**CCDC134 (Coiled-coil domain containing 134) in Chlorocebus sabaeus [A0A0D9R0B2]**

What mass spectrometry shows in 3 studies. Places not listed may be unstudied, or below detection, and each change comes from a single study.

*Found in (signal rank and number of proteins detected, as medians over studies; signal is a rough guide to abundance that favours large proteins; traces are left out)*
- Vero E6 cells (Chlorocebus sabaeus with Severe acute respiratory syndrome coronavirus 2)	no. 2100 of 4300 (2 studies, 1200 to 3100)
- Vero E6 cells	no. 2900 of 6100 (1 study)
- COS-7 cells	no. 4000 of 7900 (1 study)